Homo sapiens Hepatoma-derived growth factor (HDGF) (entries 1 to 263 of 1317)

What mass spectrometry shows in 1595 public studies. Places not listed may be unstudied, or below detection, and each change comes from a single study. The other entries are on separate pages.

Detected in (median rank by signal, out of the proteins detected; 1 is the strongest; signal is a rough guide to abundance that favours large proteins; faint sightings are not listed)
  iPSC-derived retinal pigment epithelium — no. 35 of 7600 (1 study)
  neurons — no. 69 of 5800 (1 study)
  telencephalic organoids — no. 77 of 5900 (1 study)
  double-positive cells — no. 82 of 5800 (1 study)
  OPM-2 cells — no. 100 of 8100 (1 study)
  mammary xenograft tumor (Homo sapiens with Mus musculus) — no. 100 of 8100 (1 study)
  DKFZ-BT40 cells — no. 91 of 5600 (1 study)
  QH cells — no. 74 of 3500 (1 study)
  HLE-B3 cells — no. 86 of 4600 (1 study)
  MFM223 and MDA-MB-231 cells — no. 110 of 6900 (1 study)
  KURAMOCHI cells — no. 100 of 5100 (1 study)
  DKFZ-BT66 cells — no. 110 of 5700 (1 study)
  leukemic stem/progenitor cells — no. 130 of 7800 (1 study)
  MCF7 and T47D cells — no. 130 of 7400 (1 study)
  mammary epithelial and breast cancer cell lines — no. 98 of 4300 (1 study)
  BxPC-3 cells — no. 90 of 3300 (3 studies, 89 to 390)
  NALM-6 cells — no. 150 of 8100 (1 study)
  mobilized peripheral blood CD34+ cells — no. 160 of 8300 (1 study)
  BT40 cells — no. 120 of 4600 (1 study)
  NB1 cells — no. 160 of 8300 (2 studies, 110 to 210)
  metastatic pancreatic ductal adenocarcinoma tumor — no. 160 of 7000 (1 study)
  LP-1 cells — no. 180 of 8100 (1 study)
  T2 cells — no. 140 of 4700 (1 study)
  BeWo b30 cells — no. 130 of 4000 (1 study)
  tumor — no. 160 of 6200 (1 study)
  pancreatic neuroendocrine neoplasm — no. 180 of 7000 (1 study)
  patient-derived glioblastoma cells — no. 140 of 4100 (1 study)
  inner foreskin — no. 52 of 580 (1 study)
  OVSAHO cells — no. 160 of 5000 (1 study)
  neural progenitor cells — no. 170 of 5700 (5 studies, 71 to 450)
  PL-21 cells — no. 170 of 5700 (1 study)
  outer foreskin — no. 56 of 600 (1 study)
  HGEK-16 gingival keratinocytes (Homo sapiens with Aggregatibacter aphrophilus) — no. 130 of 3300 (1 study)
  SK-N-SH cells (Homo sapiens with Severe acute respiratory syndrome coronavirus 2) — no. 160 of 4600 (1 study)
  OV81.2 cells — no. 200 of 7200 (1 study)
  H460 cells — no. 170 of 4800 (2 studies, 95 to 240)
  KMS-34 cells — no. 170 of 4700 (1 study)
  Panc 10.05 cells — no. 180 of 5500 (1 study)
  HGEK-16 gingival keratinocytes (Homo sapiens with Aggregatibacter aphrophilus with Aggregatibacter actinomycetemcomitans) — no. 140 of 3300 (1 study)
  VCaP cells — no. 200 of 6300 (2 studies, 140 to 250)
  KM12SM cells — no. 210 of 6700 (1 study)
  RPMI-8226 cells — no. 180 of 4900 (3 studies, 140 to 200)
  iPSC-derived neuronal cells — no. 230 of 7600 (1 study)
  LM3 cells — no. 190 of 5300 (1 study)
  HK-2 cells (Homo sapiens with Severe acute respiratory syndrome coronavirus 2) — no. 170 of 4300 (1 study)
  chorionic villus — no. 69 of 680 (1 study)
  HGEK-16 gingival keratinocytes (Homo sapiens with Aggregatibacter actinomycetemcomitans) — no. 150 of 3300 (1 study)
  NCI-H929 cells — no. 250 of 8500 (1 study)
  NT2 cells — no. 220 of 6100 (2 studies, 120 to 320)
  IGROV1 cells — no. 200 of 5200 (1 study)
  HGEK-16 gingival keratinocytes — no. 160 of 3100 (1 study)
  HT-29 cells — no. 240 of 7100 (6 studies, 100 to 770)
  pericytes (Homo sapiens with Severe acute respiratory syndrome coronavirus 2) — no. 230 of 6500 (1 study)
  pericytes (Homo sapiens with Human immunodeficiency virus 1 with Severe acute respiratory syndrome coronavirus 2) — no. 230 of 6500 (1 study)
  AMO-1 cells — no. 180 of 3900 (2 studies)
  U1 cells (Homo sapiens with Human immunodeficiency virus 1) — no. 230 of 6400 (1 study)
  NCI-H1568 cells — no. 240 of 7200 (1 study)
  KM12C cells — no. 240 of 6800 (1 study)
  cartilage chondrocytes — no. 160 of 3100 (1 study)
  colorectal cancer organoids — no. 230 of 6200 (3 studies, 160 to 990)
  ovarian tumor — no. 250 of 7300 (3 studies, 240 to 290)
  PLB-985 cells — no. 230 of 5900 (1 study)
  TT cells — no. 270 of 8100 (1 study)
  OCI-AML5 cells — no. 230 of 5900 (1 study)
  lung airway cells — no. 120 of 1500 (1 study)
  THP-1 cells (Homo sapiens with Mycobacterium marinum) — no. 160 of 3100 (1 study)
  EGI-1 cells — no. 230 of 5800 (1 study)
  KG-1a cells — no. 230 of 6000 (1 study)
  NCI-H2030 cells — no. 230 of 5600 (2 studies, 220 to 230)
  Huh7 cells (Homo sapiens with SARS coronavirus) — no. 250 of 6500 (1 study)
  SH-SY5Y cells — no. 260 of 7100 (16 studies, middle half 180 to 310)
  SCaBER cells — no. 230 of 5400 (1 study)
  1BR3-hTERT cells — no. 270 of 7400 (1 study)
  SW48 cells — no. 180 of 3400 (1 study)
  SKM-1 cells — no. 240 of 6000 (1 study)
  LS174T cells — no. 220 of 4700 (2 studies, 210 to 220)
  SW1463 cells — no. 300 of 8600 (1 study)
  SK-BR-3 cells — no. 240 of 5600 (3 studies, 100 to 870)
  HD-MB03 cells — no. 220 of 4300 (2 studies, 170 to 270)
  SK-OV-3 cells — no. 190 of 3400 (6 studies, 56 to 1200)
  HaCaT cells (Homo sapiens with Human alphaherpesvirus 1) — no. 250 of 5800 (1 study)
  TEX cells — no. 270 of 6800 (1 study)
  A549 cells (Homo sapiens with Simian adenovirus Y25 with Severe acute respiratory syndrome coronavirus 2) — no. 270 of 6400 (1 study)
  SU.86.86 cells — no. 300 of 7900 (1 study)
  cultured breast cell line — no. 280 of 6900 (1 study)
  peripheral blood leukocytes — no. 220 of 4100 (1 study)
  BLM cells — no. 300 of 7700 (1 study)
  prostate cancer organoids — no. 280 of 7100 (1 study)
  A375R cells — no. 260 of 5600 (1 study)
  neutrophils — no. 190 of 3100 (4 studies, 170 to 270)
  AML cells — no. 260 of 6000 (3 studies, 260 to 1600)
  UT-7 cells — no. 260 of 5900 (1 study)
  H1944 cells — no. 180 of 2700 (1 study)
  JSQ-3 cells — no. 200 of 3300 (1 study)
  umbilical cord blood — no. 160 of 2200 (1 study)
  GSC456 glioblastoma stem cells — no. 300 of 7000 (1 study)
  KCNR cells — no. 330 of 8700 (1 study)
  bone marrow plasma cells — no. 250 of 4900 (2 studies, 180 to 310)
  Calu-3 cells (Homo sapiens with Severe acute respiratory syndrome coronavirus 2) — no. 310 of 7400 (4 studies, 210 to 590)
  A549-ACE2 cells (Homo sapiens with Severe acute respiratory syndrome coronavirus 2) — no. 270 of 5700 (3 studies, 170 to 420)
  AC16 cells (Homo sapiens with Severe acute respiratory syndrome coronavirus 2) — no. 240 of 4400 (1 study)
  kidney organoids — no. 220 of 3800 (2 studies, 120 to 320)
  SK-MEL-147 cells — no. 320 of 8000 (1 study)
  NLF cells — no. 210 of 3600 (1 study)
  iPSC-derived neural cells — no. 330 of 8300 (1 study)
  imBMEP-A cells — no. 210 of 3500 (1 study)
  Capan-2 cells — no. 180 of 2400 (3 studies, 140 to 180)
  LS1034 cells — no. 320 of 7900 (1 study)
  medulloblastoma — no. 320 of 7700 (2 studies, 260 to 370)
  thymus — no. 200 of 3100 (1 study)
  KG-1 cells — no. 280 of 6000 (1 study)
  GP2d cells — no. 290 of 6200 (1 study)
  A549-ACE2 cells — no. 280 of 5700 (3 studies, 190 to 410)
  LS180 cells — no. 390 of 11000 (1 study)
  A549-ACE2 cells (Homo sapiens with Severe acute respiratory syndrome-related coronavirus) — no. 280 of 5700 (1 study)
  Calu-3 cells — no. 320 of 7400 (2 studies, 220 to 430)
  differentiated neural progenitor cells — no. 290 of 5900 (1 study)
  MCF10A cells — no. 250 of 4500 (10 studies, middle half 220 to 280)
  ARPE-19 cells — no. 300 of 6600 (2 studies, 180 to 420)
  regulatory T cells — no. 210 of 3100 (1 study)
  Mono-Mac-6 cells — no. 290 of 6000 (1 study)
  A375 cells — no. 280 of 5400 (14 studies, middle half 220 to 340)
  LM2 cells — no. 320 of 7400 (1 study)
  tumor interstitial fluid — no. 140 of 1400 (2 studies, 120 to 160)
  diffuse intrinsic pontine glioma cells — no. 200 of 2600 (1 study)
  SeAx cells — no. 230 of 3500 (1 study)
  HUVEC-CS cells — no. 300 of 5900 (1 study)
  AsPC-1 cells — no. 240 of 4000 (3 studies, 130 to 260)
  CD8+ T cell clones — no. 210 of 2800 (1 study)
  SIG-M5 cells — no. 300 of 5800 (1 study)
  kidney tubular epithelial cells — no. 370 of 9200 (1 study)
  pancreatic cancer cell lines — no. 230 of 3500 (1 study)
  Huh7 cells (Homo sapiens with Severe acute respiratory syndrome coronavirus 2) — no. 300 of 5900 (2 studies, 280 to 320)
  HEL92.1.7 cells — no. 300 of 5800 (1 study)
  22Rv1 cells — no. 280 of 5100 (9 studies, middle half 140 to 440)
  memory T cells — no. 290 of 5500 (1 study)
  iPSC-derived astrocytes (Homo sapiens with JC polyomavirus) — no. 340 of 7600 (1 study)
  stem cell-derived islets — no. 270 of 4700 (1 study)
  cultured cancer cells — no. 360 of 8300 (1 study)
  peripheral blood AML blasts — no. 300 of 5500 (1 study)
  MD55A3 cells — no. 350 of 7700 (1 study)
  HCC1937 cells — no. 260 of 4100 (1 study)
  low-density neutrophils — no. 230 of 3200 (1 study)
  SK-N-BE(2)-C cells — no. 280 of 4700 (1 study)
  peripheral blood leukemia cells — no. 300 of 5600 (3 studies, 210 to 350)
  CD4+CCR6+ T cells — no. 280 of 5000 (1 study)
  neural stem cells — no. 370 of 8400 (2 studies, 370 to 380)
  naive T cells — no. 300 of 5400 (1 study)
  HCCLM3 cells — no. 310 of 5800 (1 study)
  pluripotent stem cell-derived neurons — no. 260 of 4100 (1 study)
  iPSC-derived dopaminergic neurons — no. 380 of 8800 (1 study)
  THP-1 macrophages — no. 260 of 4000 (10 studies, middle half 210 to 330)
  OVCAR-8 cells — no. 270 of 4100 (2 studies, 200 to 330)
  MM.1S cells — no. 310 of 5600 (8 studies, middle half 220 to 440)
  ME-1 cells — no. 310 of 5800 (1 study)
  LX-2 cells — no. 350 of 7300 (2 studies, 330 to 380)
  K562 cells — no. 320 of 5900 (23 studies, middle half 260 to 480)
  conventional CD4+ T cells — no. 230 of 3000 (1 study)
  intrahepatic cholangiocarcinoma cell lines — no. 220 of 2700 (1 study)
  RS4;11 cells — no. 320 of 5800 (1 study)
  ERα-CALUX cells — no. 290 of 4700 (1 study)
  peripheral blood mononuclear cells — no. 330 of 5900 (5 studies, 220 to 1600)
  OCI-AML3 cells — no. 280 of 4300 (3 studies, 260 to 710)
  medulloblastoma tumor — no. 390 of 8300 (1 study)
  neuroblastoma cells — no. 170 of 1600 (3 studies, 150 to 300)
  embryoid bodies — no. 370 of 7200 (1 study)
  SCC13 cells — no. 280 of 4400 (1 study)
  pancreatic cancer cells — no. 340 of 6300 (3 studies, 280 to 1300)
  COR-L24 cells — no. 400 of 8500 (1 study)
  NB4 cells — no. 310 of 4900 (2 studies, 270 to 340)
  OE33 cells — no. 300 of 4600 (2 studies, 110 to 480)
  epidermis of skin equivalent — no. 270 of 3700 (1 study)
  NUGC cells — no. 210 of 2200 (1 study)
  AGS cells — no. 320 of 5300 (3 studies, 310 to 700)
  H441 cells — no. 390 of 7600 (3 studies, 200 to 640)
  NBL-S cells — no. 280 of 3900 (1 study)
  PL45 cells — no. 220 of 2500 (1 study)
  B cells — no. 240 of 2900 (3 studies, 190 to 1300)
  SK-N-SH cells — no. 260 of 3300 (1 study)
  SGBS preadipocytes — no. 230 of 2600 (1 study)
  SK-N-SH cells (Homo sapiens with West Nile virus) — no. 250 of 3200 (1 study)
  NCI-H838 cells — no. 250 of 3100 (1 study)
  gastric cancer cell lines — no. 390 of 7500 (1 study)
  brain organoids (Homo sapiens with Oropouche virus) — no. 320 of 5200 (1 study)
  Huh7 cells — no. 360 of 6500 (14 studies, middle half 300 to 520)
  Ewing sarcoma xenograft tumors (Homo sapiens with Mus musculus) — no. 340 of 5600 (1 study)
  Caco-2 cells (Homo sapiens with Severe acute respiratory syndrome coronavirus 2) — no. 320 of 5100 (4 studies, 210 to 490)
  T47D cells — no. 290 of 4300 (8 studies, middle half 230 to 460)
  Mast97 cells — no. 420 of 8700 (1 study)
  JHOC-5 cells — no. 370 of 6900 (2 studies, 270 to 480)
  BT-20 cells — no. 350 of 6000 (2 studies, 320 to 380)
  LPS141 cells — no. 370 of 6600 (1 study)
  MM6 cells — no. 350 of 5900 (1 study)
  PSN1 cells — no. 430 of 8900 (1 study)
  MCF7 cells — no. 290 of 4000 (37 studies, middle half 210 to 420)
  A-498 cells — no. 390 of 7400 (1 study)
  pleura — no. 340 of 5500 (1 study)
  U-937 cells — no. 320 of 4900 (7 studies, 140 to 670)
  SK-N-SH cells (Homo sapiens with Japanese encephalitis virus) — no. 260 of 3200 (1 study)
  OVCAR-3 cells — no. 400 of 7300 (3 studies, 95 to 400)
  urinary bladder — no. 260 of 3100 (2 studies, 63 to 450)
  MDA-MB-436 cells — no. 190 of 1600 (1 study)
  OE19 cells — no. 260 of 3200 (1 study)
  NCM460 cells — no. 170 of 1300 (1 study)
  A549 cells (Homo sapiens with Severe acute respiratory syndrome coronavirus 2) — no. 300 of 4100 (4 studies, 240 to 430)
  blood neutrophils — no. 270 of 3500 (10 studies, middle half 230 to 310)
  astrocytes (Homo sapiens with Severe acute respiratory syndrome coronavirus 2) — no. 350 of 5600 (1 study)
  MAST109 cells — no. 440 of 8700 (1 study)
  CD3+ T cells — no. 260 of 3100 (1 study)
  NT2-D1 cells — no. 330 of 4800 (1 study)
  hTERT RPE-1 cells — no. 400 of 7100 (3 studies, 350 to 730)
  BE(2)-C cells — no. 350 of 5400 (2 studies, 260 to 440)
  Huh7 cells (Homo sapiens with MERS coronavirus) — no. 400 of 6900 (1 study)
  synovial fibroblasts — no. 310 of 4100 (2 studies, 120 to 500)
  SUM159PT cells — no. 360 of 5600 (6 studies, 110 to 810)
  A549 cells — no. 380 of 6100 (32 studies, middle half 290 to 580)
  ovarian clear cell carcinoma cells — no. 380 of 6100 (1 study)
  SK-N-BE(2) cells (Homo sapiens with Human alphaherpesvirus 3) — no. 360 of 5600 (1 study)
  cerebral organoids — no. 360 of 5400 (9 studies, middle half 330 to 630)
  kidney tubulointerstitium — no. 400 of 6800 (1 study)
  HPAC cells — no. 240 of 2400 (3 studies, 140 to 280)
  HPAF-II cells — no. 260 of 2700 (3 studies, 200 to 330)
  Merkel cell carcinoma xenograft tumor (Homo sapiens with Mus musculus) — no. 510 of 11000 (1 study)
  monocytes — no. 270 of 2900 (4 studies, 140 to 1000)
  KGN cells — no. 320 of 4100 (3 studies, 290 to 470)
  lymphoma cell lines — no. 470 of 9100 (1 study)
  skin-derived mast cells — no. 320 of 4100 (1 study)
  HT-1080 cells — no. 350 of 5000 (5 studies, 220 to 700)
  MIA PaCa-2 cells — no. 350 of 5100 (13 studies, middle half 280 to 450)
  melanoma tumor — no. 260 of 2700 (1 study)
  A2780 cells — no. 390 of 6100 (4 studies, 160 to 800)
  MO3.13 cells — no. 210 of 1700 (3 studies, 200 to 340)
  KM12L4a cells — no. 380 of 5600 (1 study)
  AML blasts — no. 380 of 5800 (2 studies, 330 to 440)
  spleen — no. 290 of 3200 (1 study)
  BT-549 cells — no. 390 of 5900 (4 studies, 240 to 460)
  DAOY cells — no. 390 of 5900 (2 studies, 150 to 630)
  low-grade serous ovarian carcinoma cell lines — no. 380 of 5500 (1 study)
  astrocytes (Homo sapiens with Human immunodeficiency virus 1 with Severe acute respiratory syndrome coronavirus 2) — no. 380 of 5600 (1 study)
  SU-DIPGXIII cells — no. 260 of 2600 (1 study)
  Hs 578T cells — no. 390 of 5800 (1 study)
  HaCaT cells — no. 240 of 2100 (9 studies, middle half 170 to 260)
  MCF7-TR cells — no. 180 of 1300 (1 study)
  KBM-7 cells — no. 450 of 7500 (1 study)
  293T cells (Homo sapiens with Severe acute respiratory syndrome coronavirus 2) — no. 450 of 7600 (1 study)
  nasal epithelium ALI culture — no. 340 of 4300 (1 study)
  lymph node — no. 230 of 2000 (1 study)
  Caco-2 cells — no. 350 of 4500 (7 studies, 120 to 560)
  SK-MEL-2 cells — no. 420 of 6600 (1 study)
  Ewing sarcoma cells — no. 450 of 7300 (1 study)
  SCC61 cells — no. 300 of 3300 (1 study)
  hematopoietic stem cells — no. 310 of 3500 (1 study)
  neural stem cell spheroids — no. 270 of 2600 (1 study)
  SW1990 cells — no. 450 of 7000 (1 study)
  EBC-1 cells — no. 380 of 5000 (2 studies, 300 to 460)
  HEK293 Flp-In cells — no. 490 of 8400 (1 study)
  SNU-C5 cells (Homo sapiens with Escherichia coli) — no. 510 of 9100 (1 study)
  bronchial epithelial cells (Homo sapiens with Severe acute respiratory syndrome-related coronavirus) — no. 400 of 5400 (1 study)
  NCI-H1975 cells — no. 400 of 5500 (2 studies, 360 to 440)
  EOL-1 cells — no. 410 of 5900 (1 study)
  ovarian carcinoma — no. 360 of 4400 (1 study)
  trophectoderm stem cells — no. 300 of 3000 (1 study)
  stem cell-derived cardiomyocyte aggregates — no. 340 of 4000 (1 study)